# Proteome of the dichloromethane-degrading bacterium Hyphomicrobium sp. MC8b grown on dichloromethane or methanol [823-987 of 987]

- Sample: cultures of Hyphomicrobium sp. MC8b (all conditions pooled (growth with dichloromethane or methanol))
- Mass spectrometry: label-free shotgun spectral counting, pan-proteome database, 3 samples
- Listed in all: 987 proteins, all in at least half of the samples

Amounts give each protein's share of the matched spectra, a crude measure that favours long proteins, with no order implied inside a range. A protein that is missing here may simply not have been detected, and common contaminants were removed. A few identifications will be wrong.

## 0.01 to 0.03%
gene,name
aceE,Pyruvate dehydrogenase E1 component
bioB,Biotin synthase
bioD,ATP-dependent dethiobiotin synthetase BioD
cysD,Sulfate adenylyltransferase subunit 2
def,Peptide deformylase
folE,GTP cyclohydrolase 1
gmd,"GDP-mannose 4,6-dehydratase"
HYPDE_22738,Poly (3-hydroxybutyrate) depolymerase
HYPDE_23803,Peptidase M24
HYPDE_23968,Amidase
HYPDE_24158,NLP/P60 protein
HYPDE_27088,Fmu (Sun) domain-containing protein
HYPDE_27728,SAM dependent methyltransferase
HYPDE_29688,histidine kinase
HYPDE_29863,Aminotransferase
HYPDE_30033,Apolipoprotein A1/A4/E
HYPDE_31063,Glutathione reductase
HYPDE_31993,Probable periplasmic serine endoprotease DegP-like
HYPDE_32908,Aldehyde dehydrogenase
HYPDE_33678,asparagine synthase (glutamine-hydrolyzing)
HYPDE_34038,Glutamine synthetase
HYPDE_34503,histidine kinase
HYPDE_35228,diguanylate cyclase
HYPDE_36138,Lipoprotein
HYPDE_36343,Patatin
HYPDE_36563,Pseudouridine synthase
HYPDE_37423,Family 5 extracellular solute-binding protein
HYPDE_38178,Probable branched-chain-amino-acid aminotransferase
HYPDE_38333,Lytic murein transglycosylase
HYPDE_38808,LuxR family transcriptional regulator
HYPDE_39448,FAD linked oxidase
HYPDE_39488,Prolyl 4-hydroxylase alpha subunit Fe(2+) 2OG dioxygenase domain-containing protein
HYPDE_39613,Peptidyl-dipeptidase Dcp
HYPDE_41618,Enoyl-[acyl-carrier-protein] reductase
HYPDE_41713,Aspartokinase
ku,Non-homologous end joining protein Ku
mazG,Nucleoside triphosphate pyrophosphohydrolase
metXA,Homoserine O-acetyltransferase
mltG,Endolytic murein transglycosylase
mnmG,tRNA uridine 5-carboxymethylaminomethyl modification enzyme MnmG
nusB,Transcription antitermination protein NusB
pdxA,4-hydroxythreonine-4-phosphate dehydrogenase
pdxH,Pyridoxine/pyridoxamine 5'-phosphate oxidase
pyrD,Dihydroorotate dehydrogenase (quinone)
radA,DNA repair protein RadA
SAMN04488557_0012,2-octaprenylphenol hydroxylase
SAMN04488557_0179,NitT/TauT family transport system substrate-binding protein
SAMN04488557_0199,glutaryl-CoA dehydrogenase (ETF)
SAMN04488557_0201,UPF0056 membrane protein
SAMN04488557_0205,Pimeloyl-ACP methyl ester carboxylesterase
SAMN04488557_0217,Ethanolamine ammonia-lyase light chain /Ethanolamine ammonia-lyase heavy chain
SAMN04488557_0246,AsmA-like C-terminal region
SAMN04488557_0396,Nicotinamidase-related amidase
SAMN04488557_0402,histidine kinase
SAMN04488557_0495,dTTP/UTP pyrophosphatase
SAMN04488557_0504,"dTDP-glucose 4,6-dehydratase"
SAMN04488557_0516,Precorrin-8X methylmutase
SAMN04488557_0565,Lytic murein transglycosylase
SAMN04488557_0571,Lysophospholipase
SAMN04488557_0691,ATP-dependent helicase Lhr and Lhr-like helicase
SAMN04488557_0754,"ATP-binding cassette, subfamily B, multidrug efflux pump"
SAMN04488557_0782,histidine kinase
SAMN04488557_0862,Cell division and transport-associated protein TolR
SAMN04488557_0912,N-terminal double-transmembrane domain-containing protein
SAMN04488557_0913,DUF58 domain-containing protein
SAMN04488557_0962,Histidine triad (HIT) family protein
SAMN04488557_0980,Putative pre-16S rRNA nuclease
SAMN04488557_0983,chorismate mutase
SAMN04488557_1038,Soluble lytic murein transglycosylase
SAMN04488557_1059,Probable periplasmic serine endoprotease DegP-like
SAMN04488557_1130,Zinc-or iron-chelating domain-containing protein
SAMN04488557_1224,Acetolactate synthase
SAMN04488557_1225,Uncharacterized protein
SAMN04488557_1233,"Trans-2,3-dihydro-3-hydroxyanthranilate isomerase"
SAMN04488557_1394,Thioredoxin reductase
SAMN04488557_1468,Bifunctional non-homologous end joining protein LigD
SAMN04488557_1483,"2,4-dienoyl-CoA reductase"
SAMN04488557_1598,Nucleoside-diphosphate-sugar epimerase
SAMN04488557_1678,histidine kinase
SAMN04488557_1829,Sel1 repeat-containing protein
SAMN04488557_1857,ADP/GDP-polyphosphate phosphotransferase
SAMN04488557_1895,"Putative quinone oxidoreductase, YhdH/YhfP family"
SAMN04488557_1947,Multidrug efflux pump
SAMN04488557_1961,Polysaccharide export outer membrane protein
SAMN04488557_2200,MxaC protein
SAMN04488557_2335,Spermidine/putrescine transport system substrate-binding protein
SAMN04488557_2353,Chitooligosaccharide deacetylase
SAMN04488557_2589,Glycolate oxidase FAD binding subunit
SAMN04488557_2590,Glycolate oxidase
SAMN04488557_2624,Glutathione S-transferase
SAMN04488557_2642,Tat (Twin-arginine translocation) pathway signal sequence
SAMN04488557_2757,Methyltransferase domain-containing protein
SAMN04488557_2897,"Uncharacterized conserved protein, DUF2147 family"
SAMN04488557_3086,Cupin domain-containing protein
SAMN04488557_3087,glutamine--fructose-6-phosphate transaminase (isomerizing)
SAMN04488557_3096,"Transglutaminase-like enzyme, putative cysteine protease"
SAMN04488557_3105,"WD domain-containing protein, G-beta repeat-containing protein"
SAMN04488557_3151,Soluble lytic murein transglycosylase
SAMN04488557_3195,"Membrane fusion protein, multidrug efflux system"
SAMN04488557_3250,"Putative pyruvate, phosphate dikinase regulatory protein"
SAMN04488557_3409,Uncharacterized protein
SAMN04488557_3708,Peptide/nickel transport system substrate-binding protein
SAMN04488557_3718,Metalloprotease
SAMN04488557_3876,"Predicted ATP-dependent carboligase, ATP-grasp superfamily"
SAMN04488557_3905,Uncharacterized protein
SAMN04488557_3913,"Anthranilate synthase, component II"
SAMN04488557_3936,Methyltransferase domain-containing protein
SAMN04488557_3999,Peptidyl-prolyl cis-trans isomerase SurA
SAMN04488557_4066,"DNA-binding transcriptional regulator, Lrp family"
SAMN04488557_4116,Acyl carrier protein NodF
SAMN04488557_4148,Lipid-binding SYLF domain-containing protein
SAMN04488557_4150,ornithine decarboxylase
SAMN04488557_4156,"Transcriptional regulator, AsnC family"
SAMN04488557_4190,Carboxynorspermidine/carboxyspermidine decarboxylase
uup,ATP-binding protein Uup
uvrC,UvrABC system protein C

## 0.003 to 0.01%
gene_name,protein
bioA,Adenosylmethionine-8-amino-7-oxononanoate aminotransferase
cpoB,Cell division coordinator CpoB
ftsA,Cell division protein FtsA
gpsA,Glycerol-3-phosphate dehydrogenase
htpX,Protease HtpX homolog
HYPDE_23263,BON domain-containing protein
HYPDE_30313,histidine kinase
HYPDE_30993,FMN-dependent alpha-hydroxy acid dehydrogenase
HYPDE_31943,Saccharopine dehydrogenase
HYPDE_32148,Penicillin-binding protein
HYPDE_32918,4-aminobutyrate aminotransferase
HYPDE_35178,Dihydroorotase
HYPDE_35488,DUF4332 domain-containing protein
HYPDE_37828,GYF domain-containing protein
HYPDE_37838,ABC transporter
lysK,Lysine--tRNA ligase
nuoH,NADH-quinone oxidoreductase subunit H
pyrE,Orotate phosphoribosyltransferase
SAMN04488557_0269,Nucleoside-diphosphate-sugar epimerase
SAMN04488557_0273,PTS IIA-like nitrogen-regulatory protein PtsN
SAMN04488557_0395,DUF779 domain-containing protein
SAMN04488557_0398,DNA 3'-5' helicase
SAMN04488557_0414,AhpC/TSA family protein
SAMN04488557_0432,histidine kinase
SAMN04488557_0444,"DNA-binding transcriptional regulator, AcrR family"
SAMN04488557_0543,"LysR family transcriptional regulator, cys regulon transcriptional activator"
SAMN04488557_0564,UDP-glucose 4-epimerase
SAMN04488557_0893,Cro/C1-type HTH DNA-binding domain-containing protein
SAMN04488557_1037,Pimeloyl-ACP methyl ester carboxylesterase
SAMN04488557_1479,Rieske 2Fe-2S family protein
SAMN04488557_1652,"ATP-binding cassette, subfamily B"
SAMN04488557_2101,Ceramide glucosyltransferase
SAMN04488557_2126,Citronellol/citronellal dehydrogenase
SAMN04488557_2385,"Regulatory protein, luxR family"
SAMN04488557_2571,Putative spermidine/putrescine transport system ATP-binding protein
SAMN04488557_2628,Catalase-related peroxidase
SAMN04488557_2856,Adenine DNA glycosylase
SAMN04488557_2895,Putative ABC transport system ATP-binding protein
SAMN04488557_2970,"Two-component response regulator, FixJ family, consists of REC and HTH domains"
SAMN04488557_3180,Zinc-ribbon domain-containing protein
SAMN04488557_3246,"Sterol desaturase/sphingolipid hydroxylase, fatty acid hydroxylase superfamily"
SAMN04488557_3267,Putative ABC transport system permease protein
SAMN04488557_3659,"Murein DD-endopeptidase MepM and murein hydrolase activator NlpD, contain LysM domain"
SAMN04488557_3805,23S rRNA (Guanosine2251-2'-O)-methyltransferase
SAMN04488557_3885,DUF447 family protein
SAMN04488557_4057,Methylenetetrahydrofolate reductase
SAMN04488557_4128,BNR/Asp-box repeat-containing protein
sfsA,Sugar fermentation stimulation protein homolog
trmD,tRNA (guanine-N(1)-)-methyltransferase